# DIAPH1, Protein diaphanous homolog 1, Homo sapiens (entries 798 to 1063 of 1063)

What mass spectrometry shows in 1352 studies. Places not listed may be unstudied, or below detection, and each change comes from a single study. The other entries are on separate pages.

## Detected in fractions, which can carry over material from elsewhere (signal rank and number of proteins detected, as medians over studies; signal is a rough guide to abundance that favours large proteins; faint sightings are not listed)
* NCI-H358 cells in decellularized lung scaffold, extracellular matrix extract (Homo sapiens with Rattus norvegicus): no. 260 of 3000 (1 study)
* apoptotic bodies, extracellular vesicles: no. 230 of 2200 (1 study)
* DOK cells, migrasomes: no. 230 of 2300 (1 study)
* HT-1197 cells, amyloid fraction: no. 190 of 1500 (1 study)
* MOLM-14 cells, extracellular vesicles: no. 270 of 2800 (1 study)
* platelets, secretome: no. 230 of 1900 (1 study)
* pancreatic cancer cell lines, culture medium: no. 340 of 4100 (1 study)
* T47D cells, mitochondria: no. 250 of 2100 (1 study)
* K562 cells, lysosomes: no. 340 of 3700 (1 study)
* JEG-3 cells, extracellular vesicles (Homo sapiens with Zika virus): no. 230 of 1600 (1 study)
* blood plasma, extracellular vesicles: no. 290 of 2500 (3 studies, 140 to 580)
* JEG-3 cells, extracellular vesicles: no. 240 of 1600 (1 study)
* HEK293 cells, cytosol: no. 350 of 3500 (1 study)
* PANC-1 cells, cell surface: no. 220 of 1400 (1 study)
* colorectal cancer cell lines, culture medium: no. 390 of 4100 (1 study)
* Expi293F cells, extracellular vesicles: no. 340 of 2900 (1 study)
* PLB-985 cells, extracellular vesicles: no. 250 of 1500 (1 study)
* keratinocytes, integrin adhesion complexes: no. 250 of 1500 (1 study)
* red blood cells, membranes: no. 220 of 1100 (1 study)
* LNCaP cells, extracellular vesicles: no. 410 of 3800 (1 study)
* PLB-985 cells, extracellular vesicles (Homo sapiens with Aspergillus fumigatus): no. 260 of 1500 (1 study)
* MHCCLM3 cells, extracellular vesicles: no. 280 of 1500 (1 study)
* pancreatic stellate cells, cell surface: no. 310 of 1800 (1 study)
* platelets, extracellular vesicles: no. 210 of 810 (1 study)
* PNT2 cells, membranes: no. 410 of 3000 (1 study)
* RT4 cells, amyloid fraction: no. 290 of 1300 (1 study)
* plasma cells, cell surface: no. 480 of 3500 (1 study)
* H2228 cells, culture medium: no. 300 of 1300 (1 study)
* pancreatic cancer cell lines, cell surface: no. 500 of 3600 (1 study)
* metastatic melanoma tissue, extracellular vesicles: no. 660 of 6000 (1 study)
* LAPC-4 cells, extracellular vesicles: no. 640 of 5600 (1 study)
* lung cancer cell lines, culture medium: no. 560 of 4100 (1 study)
* ASC52telo cells, extracellular vesicles: no. 530 of 3700 (1 study)
* cancer-associated fibroblasts, culture medium: no. 560 of 4100 (1 study)
* neutrophils, cytosol: no. 340 of 1500 (1 study)
* HEK293 cells, soluble fraction: no. 580 of 4300 (1 study)
* KM12L4a cells, culture medium: no. 470 of 2700 (1 study)
* REH cells, cell surface: no. 430 of 2300 (1 study)
* THP-1 macrophages, lipid droplets: no. 360 of 1600 (1 study)
* HCT116 cells, cytoplasm: no. 480 of 2700 (1 study)
* HEK293T cells, extracellular vesicles: no. 610 of 4200 (1 study)
* HEK293T cells, FUS droplets: no. 470 of 2400 (1 study)
* DiFi cells, extracellular nanoparticles: no. 360 of 1300 (1 study)
* MDA-MB-231 cells, mitochondria: no. 460 of 2100 (1 study)
* blood plasma, depleted of abundant proteins: no. 470 of 2200 (3 studies, 190 to 530)
* KG-1a cells, SMA-resistant membranes: no. 520 of 2700 (1 study)
* H522 cells, culture medium: no. 360 of 1300 (1 study)
* MHCC97L cells, extracellular vesicles: no. 400 of 1500 (1 study)
* bronchoalveolar lavage fluid, depleted of abundant proteins: no. 430 of 1700 (1 study)
* HEK293T cells, microsomes: no. 840 of 6400 (1 study)
* MDA-MB-231 cells, culture medium: no. 600 of 3000 (1 study)
* MOLM-13 cells, mitochondria: no. 520 of 2100 (1 study)
* AMO-1 cells, cell surface: no. 650 of 3300 (1 study)
* fibroblasts, nucleus (Homo sapiens with Murine respirovirus): no. 1000 of 6600 (1 study)
* Caco-2 cells, membranes: no. 640 of 2600 (1 study)
* HEK293 cells, culture medium: no. 620 of 2500 (1 study)
* brain microvascular endothelial cells, extracellular vesicles: no. 680 of 2900 (1 study)
* fetal cortex cerebroids, insoluble extracellular matrix fraction: no. 640 of 2500 (1 study)
* fibroblasts, nucleus: no. 1000 of 6600 (1 study)
* iPSC-derived motor neurons, synaptosomes: no. 750 of 3300 (1 study)
* BV-173 cells, cell surface: no. 660 of 2500 (1 study)
* MCF10A cells, extracellular vesicles: no. 610 of 2100 (1 study)
* glioblastoma cells, culture medium: no. 640 of 2300 (1 study)
* SK-BR-3 cells, membranes: no. 690 of 2500 (1 study)
* MIA PaCa-2 cells, culture medium: no. 710 of 2600 (1 study)
* HEK293F cells, cytosol: no. 750 of 2900 (1 study)
* MDA-MB-231 cells, nucleus: no. 970 of 4600 (1 study)
* HEK293F cells, cytoplasm: no. 1100 of 5700 (1 study)
* PC-3 cells, membranes: no. 1000 of 4600 (1 study)
* MDA-MB-231 cells, cytosol: no. 980 of 4200 (1 study)
* BLaER1 cells, chromatin: no. 1100 of 4800 (1 study)
* nasal epithelial cells, mucus: no. 1000 of 4000 (1 study)
* bronchial epithelial cells, mucus: no. 1100 of 4000 (1 study)
* BEAS-2B cells, nucleus: no. 1000 of 3600 (1 study)
* HCT116 cells, membranes: no. 1100 of 3800 (1 study)
* naive pluripotent stem cells, chromatin: no. 1400 of 5600 (1 study)
* BEAS-2B cells, cytoplasm: no. 1100 of 3800 (1 study)
* neuroblastoma xenograft, plasma membrane: no. 1300 of 4200 (1 study)
* engineered vascular tissue, soluble extract: no. 1900 of 8100 (1 study)
* NGP cells, plasma membrane: no. 1600 of 5500 (1 study)
* engineered vascular tissue, ECM-enriched extract (guanidine): no. 2000 of 7800 (1 study)
* A549 cells, late endosomes (Homo sapiens with Influenza A virus): no. 2100 of 7200 (1 study)
* A549 cells, early endosomes (Homo sapiens with Influenza A virus): no. 2200 of 7400 (1 study)
* glioblastoma cells, mitochondria-associated membranes: no. 2200 of 7500 (1 study)

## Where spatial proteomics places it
* cytosol: Flp-In 293 cells, HEK293 cells, THP-1 cells, iNeurons, iPSC-CMs, A549 cells

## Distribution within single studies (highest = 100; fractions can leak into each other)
* SUM149PT cells 100, BT-20 cells 88, HCC38 cells 85, HCC1143 cells 78, down to CAL-51 cells 47
* hepatocytes 100, Kupffer cells 87, liver sinusoidal endothelial cells 50, hepatic stellate cells 23
* HT-29 cells 100, induced pluripotent stem cells 51, RKO cells 50
* REH cells cell surface 100, KOPN-8 cells cell surface 42, SEM cells cell surface 35, SUP-B15 cells cell surface 27, down to RS4;11 cells cell surface 7
* HEL92.1.7 cells 100, OCI-AML5 cells 98, MV4-11 cells 87, UT-7 cells 79, down to KG-1 cells 25
* A375 cells 100, SH-4 cells 92, SK-MEL-1 cells 86, G-361 cells 63, down to RPMI-7951 cells 42
* TALL-104 cells 100, A3 cells 91, NALL-1 cells 87, CCRF-HSB-2 cells 82, down to MN-60 cells 31
* COR-L24 cells 100, SU.86.86 cells 71, KYSE-270 cells 56, TT cells 41
* AsPC-1 cells 100, PL45 cells 96, Hs 766T cells 92, MIA PaCa-2 cells 21
* 2102Ep cells 100, embryonic stem cells 47, foreskin fibroblasts 39
* MKN cells 100, NUGC cells 77, HFE cells 45
* Jurkat cells 100, CAL-33 cells 65, HEK293T cells 21, SK-N-AS cells 21
* stromal vascular fraction 100, white adipose tissue 49, adipocytes 34
* HCT116 cells 100, RPE1 cells 71, HEK293T cells 70, U2OS cells 50
* SNU-387 cells 100, PH5CH hepatocytes 99, HuH-6 cells 83, Huh7 cells 82, down to Hep3B cells 44
* Jurkat cells 100, K562 cells 98, A431 cells 50, NCI-H2030 cells 43, down to SK-MEL-147 cells 34
* Panc 10.05 cells 100, SW1990 cells 87, HPAC cells 74, AsPC-1 cells 65, down to PANC-1 cells 32
* Jurkat cells 100, K562 cells 42, MCF7 cells 32, A549 cells 24, down to U2OS cells 8
* PH5CM-LTb1 cells 100, SNU-387 cells 82, PH5CH cells 80, PH5CH-LTm cells 79, down to Hep3B cells 36
* NLF cells 100, NBL-S cells 68, SH-SY5Y cells 47
* GIN8 cells membranes 100, GIN31 cells membranes 79, GIN28 cells membranes 72, astrocytes membranes 48
* PANC-1 cells 100, PANC-1 and stellate cell co-culture 61
* CaOV3 cells 100, KURAMOCHI cells 77, OVSAHO cells 52, SK-OV-3 cells 40, down to A2780 cells 20
* T47D cells mitochondria 100, MDA-MB-231 cells mitochondria 48, MCF-12F cells mitochondria 12
* MCF10A cells 100, MDA-MB-231 cells 71, BT-549 cells 40
* fractions of HEK293T cells: whole 100, microsomes 67, REEP5-positive ER membrane vesicles 57
* fractions of HEK293T cells: whole 100, microsomes 72, SEC61b-positive ER membrane vesicles 37
* fractions of MDA-MB-231 cells: blebbisomes 100, motile vesicles 70, small extracellular vesicles 48, large extracellular vesicles 45

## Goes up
* PeS-9 (4 µM, 48 h) vs DMSO vehicle [human 22Rv1 prostate cancer cells]: 1.7-fold (n=3)
* activated platelet-rich plasma vs platelet-poor plasma [blood plasma fractions of elderly patients after depletion of abundant proteins]: 6.1-fold (n=32)
* triple-negative breast tumor vs matched adjacent non-tumor tissue [surgically resected breast tissue from patients with triple-negative breast cancer]: 1.5-fold (n=9)
* SARS-CoV-2 infection (24 h) vs mock [human Calu-3 cells]: 1.6-fold (n=3)
* colorectal adenocarcinoma vs matched benign colonic mucosa [colorectal adenocarcinoma tissue of colorectal cancer patients vs colonic mucosa of colorectal cancer patients]: 1.8-fold (n=15)
* neoplastic parenchyma vs histologically healthy acinar parenchyma [microdissected parenchymal regions of pancreas from pancreatic ductal adenocarcinoma patients]: 1.7-fold (n=9)
* 5 µM FRB44 vs untreated [patient-derived GNS166 glioma stem cells cultured as adherent neural stem cell cultures]: 1.5-fold (n=4)
* BRG1 knockout after 8 months vs early time point [human HCT116 colorectal cancer cells]: 1.5-fold (n=2)
* TSPAN3 overexpression vs CD63 overexpression [extracellular vesicles from human HEK-293T cells]: 3.6-fold (n=3)
* AIFM1 knockout vs wild type [AIFM1 complex size-exclusion fractions (100-200 kDa) of lysates from human HEK293T cells]: quantified only in AIFM1 KO (n=4)
* 14 days on 2D polystyrene vs day 0 [CD34-positive hematopoietic stem cells from mobilized peripheral blood of healthy donors, expanded in vitro]: 2-fold (n=4)
* 14 days on 3D PDMS scaffolds vs day 0 [CD34-positive hematopoietic stem cells from mobilized peripheral blood of healthy donors, expanded in vitro]: 2.5-fold (n=4)
* induced hepatocytes vs iPSCs, both control [induced hepatocytes differentiated from human iPSCs in culture vs human induced pluripotent stem cells]: 1.9-fold (n=5)
* iPSC 201B7 vs parental dermal fibroblasts [human induced pluripotent stem cells 201B7 vs human dermal fibroblasts HDF1388 in culture]: 12-fold (n=3)
* JC polyomavirus infection (day 28) vs mock infection [small extracellular vesicles from the supernatant of human iPSC-derived astrocytes]: 1.7-fold (n=4)
* day 13 of differentiation vs day 0 iPSCs [human Ff-I01 iPSCs differentiated into hepatocyte-like cells in 2D culture]: 1.5-fold (n=3)
* day 21 of differentiation vs day 0 iPSCs [human Ff-I01 iPSCs differentiated into hepatocyte-like cells in 2D culture]: 2.9-fold (n=3)
* chronic BRAF-inhibitor resistant vs parental, both DMSO-treated [human K029A melanoma cells]: 1.4-fold (n=3)
* chromophobe renal cell carcinoma tumour vs adjacent healthy kidney tissue [adjacent non-tumour kidney tissue from patients with chromophobe renal cell carcinoma]: 6.4-fold (n=10)
* hepatocellular carcinoma vs intrahepatic cholangiocarcinoma on normal liver [fresh-frozen tumour tissue from patients with liver or bile duct cancers]: 2.5-fold (n=6)
* CL1-5 cell line vs CL1-0 cell line [membrane proteins from human lung adenocarcinoma cell lines]: 2.3-fold (n=3)
* palbociclib (7 days) vs DMSO [serum-free culture medium of human MDA-MB-231 breast cancer cells]: 1.4-fold (n=3)
* radioresistant vs parental (radiosensitive) [human MDA-MB-231 triple-negative breast cancer cells]: 1.6-fold (n=3)
* M1 polarization (LPS + IFN-gamma) vs M2 polarization (IL-4 + IL-13) [in vitro polarized macrophages derived from blood monocytes of healthy donors]: 2.1-fold (n=3)
* day 120 vs day 40 in hSYN1::dTomato+ neurons [hSYN1::dTomato-positive cells FACS-sorted from telencephalic organoids grown from human H9 dual reporter stem cells]: 1.4-fold (n=3)
* pancreatic ductal adenocarcinoma vs normal [formalin-fixed paraffin-embedded pancreas tissue from people]: 2-fold (n=9)
* enlarged cells vs contact-inhibited cells, both in palbociclib for 6 days [human RPE1 cells arrested in G1 with palbociclib]: 1.4-fold (n=3)
* differentiated vs undifferentiated, wild type [human SH-SY5Y neuroblastoma cells]: 1.5-fold (n=3)
* retinoic acid then retinoic acid plus TPA in 10% FBS for 6 days vs undifferentiated [human SH-SY5Y neuroblastoma cells]: 2.4-fold (n=3)
* retinoic acid in 3% FBS for 6 days vs undifferentiated [human SH-SY5Y neuroblastoma cells]: 2-fold (n=3)
* retinoic acid then retinoic acid plus TPA in 3% FBS for 6 days vs undifferentiated [human SH-SY5Y neuroblastoma cells]: 2.2-fold (n=3)
* 2 days after wounding vs 1 day after wounding [full-thickness skin biopsies from leg wounds of healthy older adults]: 1.5-fold (n=14)
* periprosthetic joint infection vs non-infectious arthroplasty failure [sonicate fluid from arthroplasty components removed at revision surgery from people]: 2.3-fold (n=24)
* TNF plus cycloheximide (4 h) vs before treatment [culture supernatant of human THP-1 cells]: 1.9-fold (n=4)
* TNF plus cycloheximide (24 h) vs before treatment [culture supernatant of human THP-1 cells]: 2.4-fold (n=4)
* etoposide-resistant WERI-ETOR vs parental WERI-RB1 [human WERI-RB1 retinoblastoma cells]: 4.2-fold (n=5)

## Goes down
* 22Rv1 prostate cancer cells vs benign RWPE-1 cells, both in MEM [human 22Rv1 prostate cancer cells vs human RWPE-1 benign prostate epithelial cells]: 2.2-fold (n=3)
* adipogenic differentiation (14 days) vs undifferentiated [human bone marrow-derived mesenchymal stromal cells expanded in culture]: 3.1-fold (n=5)
* BT-549 triple-negative breast cancer cells vs non-tumorigenic MCF-10A cells [human BT-549 breast cancer cells vs human MCF-10A breast epithelial cells]: 2.4-fold (n=9)
* day 25 vs day 0 of differentiation [human cerebral organoids derived from stem cells]: 1.5-fold (n=4)
* day 70 vs day 0 of differentiation [human cerebral organoids derived from stem cells]: 1.4-fold (n=4)
* day 120 vs day 0 of differentiation [human cerebral organoids derived from stem cells]: 1.5-fold (n=4)
* cortical organoids (IDMA medium) vs undifferentiated iPSCs [10-week cortical organoids differentiated from human induced pluripotent stem cells vs human induced pluripotent stem cells (UCLiOO017-A-1 line)]: 2.4-fold (n=3)
* cortical organoids (BrainPhys medium) vs undifferentiated iPSCs [10-week cortical organoids differentiated from human induced pluripotent stem cells vs human induced pluripotent stem cells (UCLiOO017-A-1 line)]: 3.5-fold (n=3)
* rosiglitazone vs solvent control [adipocytes differentiated in culture from stromal vascular fraction cells of human subcutaneous adipose tissue]: 1.6-fold (n=7)
* embryoid bodies vs iPSCs [embryoid bodies differentiated from human hi12 iPSCs vs human hi12 induced pluripotent stem cells]: 1.4-fold (n=3)
* Barrett's esophagus vs normal esophagus [esophageal biopsies from humans]: 5.5-fold (n=5)
* gefitinib-resistant HCC827/GR vs parental HCC827 [human HCC827 lung adenocarcinoma cells]: 1.5-fold (n=3)
* TSPAN2 overexpression vs CD63 overexpression [extracellular vesicles from human HEK-293T cells]: 2.1-fold (n=3)
* cysteine-free medium vs complete medium (24 h) [human HEK293T cells]: 1.7-fold (n=4)
* HNF4A DNA-binding domain deletion vs wild type, at day 9 [hepatic progenitor cells (day 9 of differentiation) derived from human embryonic stem cells]: 2.2-fold (n=4)
* HNF4A DNA-binding domain deletion vs wild type, at day 16 [immature hepatocytes (day 16 of differentiation) derived from human embryonic stem cells]: 1.6-fold (n=4)
* Ngn2-induced neurons (18 days) vs hiPSCs [human hiPSC-derived Ngn2-induced neurons vs human hiPSCs]: 2.7-fold (n=2)
* day 4 vs day 0 of neuronal differentiation [H9 human embryonic stem cells differentiating into induced neurons by NGN2 induction]: 2-fold (n=2)
* day 6 vs day 0 of neuronal differentiation [H9 human embryonic stem cells differentiating into induced neurons by NGN2 induction]: 2.5-fold (n=2)
* day 8 vs day 0 of neuronal differentiation [H9 human embryonic stem cells differentiating into induced neurons by NGN2 induction]: 3.2-fold (n=2)
* day 10 vs day 0 of neuronal differentiation [H9 human embryonic stem cells differentiating into induced neurons by NGN2 induction]: 3.2-fold (n=2)
* day 12 vs day 0 of neuronal differentiation [H9 human embryonic stem cells differentiating into induced neurons by NGN2 induction]: 3.3-fold (n=2)
* 9 days of differentiation vs undifferentiated iPSCs [human iPSC-derived NGN2-induced glial-free excitatory neurons (igNeurons) differentiated from iPSCs]: 2.7-fold (n=3)
* day 40 neurons vs undifferentiated iPSCs [human iPSC-derived NGN2-induced glial-free excitatory neurons (igNeurons) differentiated from iPSCs]: 3.3-fold (n=3)
* day 7 of neuronal induction vs undifferentiated iPSCs [human iPSC-derived cells carrying doxycycline-inducible NGN2, cultured feeder-free]: 2.6-fold (n=3)
* day 14 of neuronal induction vs undifferentiated iPSCs [human iPSC-derived cells carrying doxycycline-inducible NGN2, cultured feeder-free]: 2.7-fold (n=3)
* day 60 vs day 5 of maturation, wild type [human iPSC-derived cardiomyocytes]: 2.6-fold (n=3)
* day 3 of neuronal differentiation vs undifferentiated iPSCs [human KOLF2.1J iPSCs differentiated into neurons in culture]: 1.8-fold (n=5)
* day 7 of neuronal differentiation vs undifferentiated iPSCs [human KOLF2.1J iPSCs differentiated into neurons in culture]: 2.9-fold (n=5)
* day 10 of neuronal differentiation vs undifferentiated iPSCs [human KOLF2.1J iPSCs differentiated into neurons in culture]: 2.4-fold (n=5)
* day 14 of neuronal differentiation vs undifferentiated iPSCs [human KOLF2.1J iPSCs differentiated into neurons in culture]: 2.5-fold (n=5); this study has 2 more such comparisons
* day 5 vs day 0 of doxycycline-induced NGN3 differentiation [human NGN3-inducible iPSC-derived neurons (NGN3m line) differentiated in culture]: 1.9-fold (n=3)
* day 5 vs day 3 of doxycycline-induced NGN3 differentiation [human NGN3-inducible iPSC-derived neurons (NGN3m line) differentiated in culture]: 1.6-fold (n=3)
* day 7 of differentiation vs day 0 iPSCs [human Ff-I01 iPSCs differentiated into hepatocyte-like cells in 2D culture]: 1.8-fold (n=3)
* differentiation day 2 (48 h) vs proliferating myoblasts (day -1) [immortalized human KM155C25 skeletal muscle satellite cells]: 1.5-fold (n=3)
* differentiation day 3 (72 h) vs proliferating myoblasts (day -1) [immortalized human KM155C25 skeletal muscle satellite cells]: 1.7-fold (n=3)
* differentiation day 4 (96 h) vs proliferating myoblasts (day -1) [immortalized human KM155C25 skeletal muscle satellite cells]: 1.7-fold (n=3)
* apalutamide-resistant vs parental [human LNCaP prostate cancer cells grown as 3D organoids in matrix]: 1.6-fold (n=4)
* LNCaP prostate cancer cells vs benign RWPE-1 cells, both in MEM [human LNCaP prostate cancer cells vs human RWPE-1 benign prostate epithelial cells]: 2.5-fold (n=3)
* day 15 of differentiation vs day 0, wild type [human LUHMES cells differentiated towards neurons in culture]: 1.6-fold (n=3)
* M1 macrophages vs monocytes [monocyte-derived myeloid cells from healthy human blood donors vs monocytes from healthy human blood donors]: 2.2-fold (n=3)
* M2 macrophages vs monocytes [monocyte-derived myeloid cells from healthy human blood donors vs monocytes from healthy human blood donors]: 2.6-fold (n=3)
* day 59 duct-like organoids vs day 13 pancreatic progenitors [pancreatic cells differentiated in vitro from human embryonic stem cell line HUES8]: 1.4-fold (n=3)
* 5 uM brequinar (24 h) vs DMSO [human PaTu-8902 pancreatic cancer cells]: 1.4-fold (n=3)
* 500 nM brequinar (7 days) vs DMSO [human PaTu-8902 pancreatic cancer cells]: 1.6-fold (n=3)
* 5 uM brequinar (7 days) vs DMSO [human PaTu-8902 pancreatic cancer cells]: 1.3-fold (n=3)
* PC3 prostate cancer cells vs benign RWPE-1 cells, both in MEM [human PC3 prostate cancer cells vs human RWPE-1 benign prostate epithelial cells]: 2.5-fold (n=3)
* day 3 vs day 0 of neuronal induction, 2D culture [human ReNcell neural stem cells differentiated into neurons]: 1.5-fold (n=2)
* day 8 vs day 0 of neuronal induction, 2D culture [human ReNcell neural stem cells differentiated into neurons]: 1.9-fold (n=2)
* day 18 vs day 0 of neuronal induction, 2D culture [human ReNcell neural stem cells differentiated into neurons]: 1.9-fold (n=2)
* day 3 vs day 0 of neuronal induction, 3D culture [human ReNcell neural stem cells differentiated into neurons]: 1.5-fold (n=2); this study has 2 more such comparisons
* retinoic acid (7 days) vs vehicle [human SH-SY5Y neuroblastoma cells]: quantified only in vehicle 7 d (n=3)
* heterozygous USP7 knockout vs wild type, differentiated [human SH-SY5Y neuroblastoma cells]: 1.6-fold (n=3)
* FT671 vs DMSO, undifferentiated [human SH-SY5Y neuroblastoma cells]: 2-fold (n=3)
* oxaliplatin vs untreated, both with OGT knockdown [human SW620 colorectal cancer cells]: 2.9-fold (n=3)
* chronic vs acute stimulation at day 8 [in vitro stimulated primary human T cells]: 1.9-fold (n=3)
* PMA-differentiated M0 macrophages vs undifferentiated THP-1 monocytes [PMA-differentiated human THP-1 macrophages vs human THP-1 cells]: 2-fold (n=3)
* TA shRNA knockdown vs no knockdown, both with doxycycline for 9 days [human WaGa Merkel cell carcinoma cells]: 1.7-fold (n=3)
* TA shRNA knockdown vs wild type (10 days) [human WaGa Merkel cell carcinoma cells]: 3.3-fold (n=3)

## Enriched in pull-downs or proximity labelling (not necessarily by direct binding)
* V5-MX2 pull-down vs V5-EGFP pull-down, both after IFNα [anti-V5 pull-downs from human A549 cells expressing doxycycline-induced V5-tagged proteins]: quantified only in MX2 IFN (n=3)
* 3xFLAG-AMBRA1 pull-down vs 3xFLAG alone, both with pevonedistat [anti-FLAG pull-downs from human BT-12 atypical teratoid rhabdoid tumor cells]: 2.5-fold (n=5)
* 3xFLAG-AMBRA1 pull-down vs 3xFLAG alone, both with pevonedistat [anti-FLAG pull-downs from human BT-16 atypical teratoid rhabdoid tumor cells]: 2.2-fold (n=5)
* 3xFLAG-AMBRA1 pull-down vs 3xFLAG alone, both with pevonedistat [anti-FLAG pull-downs from human CHLA-266 atypical teratoid rhabdoid tumor cells]: 2.4-fold (n=5)
* 45S rRNA FISH+ labeling vs control [streptavidin pull-downs of biotinylated proteins from fixed human cultured cells]: 4.6-fold (n=3)
* ADAR1 p150 EAA mutant bait vs GFP control bait, no interferon [tagged-bait pull-downs from human Flp-In T-REx 293 cells]: quantified only in p150 EAA untreated (n=3)
* SH-SZT2 pull-down (starved) vs SH-GFP pull-down [anti-Strep pull-downs from human HEK293 Flp-In T-REx cells inducibly expressing SH-tagged bait]: quantified only in SZT2 starved (n=6)
* APEX2-CFTR WT pull-down vs non-transfected cells [streptavidin pull-downs of biotinylated proteins from human HEK293 cells]: 3.4-fold (n=3)
* TurboID-SCAPER pull-down vs untagged cells, both with combretastatin A4 [streptavidin pull-downs of biotinylated proteins from human Flp-In T-REx HEK293 cells]: 2.4-fold (n=2)
* APEX2-ULK1 vs APEX2 alone, both with non-targeting siRNA [APEX2 proximity-labelling streptavidin pull-downs from human HEK293 Flp-In T-REx cells]: 3.4-fold (n=3)
* BirA*-CoREST1 pull-down vs BirA*-NLS [streptavidin pull-downs from human HEK293T cells transiently expressing BirA* fusion proteins]: 2.2-fold (n=3)
* APEX2-SEC12 vs APEX2 alone, in parental cells [human 293T cells expressing APEX2 alone or APEX2-tagged ER exit site components]: quantified only in PAR SEC12 (n=4)
* APEX2-SEC13 vs APEX2 alone, in parental cells [human 293T cells expressing APEX2 alone or APEX2-tagged ER exit site components]: quantified only in PAR SEC13 (n=4)
* APEX2-SEC23B vs APEX2 alone, in parental cells [human 293T cells expressing APEX2 alone or APEX2-tagged ER exit site components]: quantified only in PAR SEC23B (n=4)
* APEX2-SEC24A vs APEX2 alone, in parental cells [human 293T cells expressing APEX2 alone or APEX2-tagged ER exit site components]: quantified only in PAR SEC24A (n=4); this study has 8 more such comparisons
* Af1521 beads vs empty beads, with wild-type PARP14 expressed [Af1521 macrodomain pull-downs from human HEK293T cells expressing YFP-PARP14 vs empty control-bead pull-downs from human HEK293T cells expressing YFP-PARP14]: 16-fold (n=5, technical repeats)
* Af1521 beads vs empty beads, with macrodomain 1 mutant PARP14 expressed [Af1521 macrodomain pull-downs from human HEK293T cells expressing YFP-PARP14 vs empty control-bead pull-downs from human HEK293T cells expressing YFP-PARP14]: 2.6-fold (n=5, technical repeats)
* FLAG-STREP-Elongin-C/MYC-Elongin-B pull-down vs FLAG-STREP empty vector pull-down [anti-FLAG/STREP affinity purifications from human HEK293T cells]: quantified only in Elongin-C bait (n=3)
* hydroxylamine-treated vs no-hydroxylamine control, oleic acid-treated cells [acyl-biotin exchange pull-downs from human umbilical vein endothelial cells (HUVEC)]: quantified only in OA +HA (n=2)
* BirA-KINDLIN3 vs wild type, both with biotin [streptavidin pull-downs from human NB4 promyelocytic leukemia cells differentiated with ATRA for 7 days]: 11-fold (n=3)
* BirA*-KRasG12V pull-down vs BirA* alone, cells on plastic dishes [streptavidin pull-downs from a human pancreatic cell line (KP4, Suit-2 or h6c7) expressing BirA* constructs]: 6.8-fold (n=3)
* HSP27 immunoprecipitation vs beads-only control [anti-HSP27 immunoprecipitations from human PC-3 prostate cancer cells]: 2.1-fold (n=3)

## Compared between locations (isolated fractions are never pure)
* embryonal carcinoma cells vs foreskin fibroblasts [Homo sapiens]: 2.7-fold higher (n=3)
* primary adipocytes vs stromal vascular fraction [Homo sapiens]: 2.9-fold lower (n=7)
* nucleus vs cytosol, resting cells [Homo sapiens CD4+ T cells]: 4.5-fold lower (n=3)
* membrane/organelle fraction vs cytosol, resting cells [Homo sapiens CD4+ T cells]: 3.6-fold lower (n=3)
* CD8+ T cells vs B cells [Homo sapiens]: 2.4-fold higher (n=4)
* nucleus vs cytoplasm in mock-infected cells [Homo sapiens cultured cells]: 7.1-fold lower (n=4)
* cultured fibroblasts vs cultured keratinocytes [Homo sapiens]: 3.9-fold higher (n=5)
* fibroblasts vs embryonic stem cells [Homo sapiens]: 1.6-fold lower (n=3)
* fibroblasts vs iPSCs [Homo sapiens]: 1.3-fold lower (n=3)
* immortalized HCMEC/D3 cells vs primary HBMVEC [Homo sapiens]: 1.7-fold higher (n=3)
* nuclear fraction vs cytoplasmic fraction [Homo sapiens HEK293F cells]: 6.2-fold lower (n=4)
* microsomes vs cell lysate [human HEK293T cells expressing cleavable epitope-tagged REEP5]: 1.5-fold lower (n=3)
* microsomes vs cell lysate [human HEK293T cells expressing cleavable epitope-tagged SEC61b]: 1.4-fold lower (n=3)
* hepatic stellate cells vs hepatocytes [Homo sapiens]: 4.2-fold lower (n=3)
* HepG2 cells vs PH5CH hepatocytes [Homo sapiens]: 1.7-fold lower (n=3)
* HT-29 cells vs iPSCs [Homo sapiens]: 2-fold higher (n=3)
* KURAMOCHI vs NIHOVCAR3 cells [Homo sapiens]: 2.3-fold higher (n=6)
* liver sinusoidal endothelial cells vs hepatocytes [Homo sapiens]: 2-fold lower (n=3)
* MoVes vs small EVs [extracellular vesicles from human MDA-MB-231 breast cancer cells]: 1.5-fold higher (n=3)
* islets vs exocrine tissue, non-pregnant [Homo sapiens]: 1.5-fold lower (n=6)
* stroma vs tumor epithelium [Homo sapiens]: 3.7-fold lower (n=15)
* RS4;11 B-ALL cells vs EBV B lymphoblastoid cells [Homo sapiens cell surface]: 3.5-fold lower (n=3)
* SCC-25 cells vs HSC-6 cells [Homo sapiens]: 2-fold lower (n=3)
* small membrane-bound remnants vs cell lysate [human SW480 colorectal cancer cells]: 3.1-fold higher (n=3)
* whole adipose tissue vs stromal vascular fraction [Homo sapiens]: 2-fold lower (n=7)

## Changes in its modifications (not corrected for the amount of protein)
* K774 ubiquitination (GlyGly-Lys) (O60610): SARS-CoV-2 infection (24 h) vs mock [human A549-ACE2 cells]: 2.9-fold higher (n=4)
* K802 ubiquitylation (diGly remnant) (O60610): azacytidine (4 h) vs cytidine (4 h) [human HAP1 cells]: 11-fold higher (n=3)
* S1254 phosphorylation (O60610): 10% serum (10 min) vs untreated [human cardiac myocytes (HCM) in culture]: 15-fold higher (n=4)
* S1254 phosphorylation (O60610): 10% serum (10 min) vs untreated [human ML-1 cells]: 14-fold higher (n=4)
* S22 phosphorylation (O60610): activation for 15 min vs unstimulated [human Jurkat T cells]: 3.3-fold lower (n=3)
* S22 phosphorylation (O60610): cisplatin for 24 h vs untreated, V5 control cells [human OVCAR5 ovarian cancer cells]: 2.5-fold higher (n=4)
* S22 phosphorylation (O60610): DYRK1B-SFB overexpression (doxycycline, 36 h) vs DYRK1B control line [human RPE1 epithelial cells]: 1.6-fold lower (n=2)
* S22 phosphorylation (O60610): LB-100 (4 µM, 12 h) vs untreated [human SW-480 colorectal adenocarcinoma cells]: 2.8-fold higher (n=4)
* T14 phosphorylation (O60610): 30 min anti-IgM stimulation vs unstimulated, both with DMSO solvent [human BL-2 Burkitt lymphoma cells]: 1.5-fold higher (n=2)
* Y374 phosphotyrosine (O60610): CRP-XL (10 µg/ml, 5 min) vs resting [washed blood platelets from healthy adult volunteers]: 1.6-fold lower (n=5)
* Y424 phosphotyrosine (O60610): CRP-XL (10 µg/ml, 5 min) vs resting [washed blood platelets from healthy adult volunteers]: 2.1-fold lower (n=5)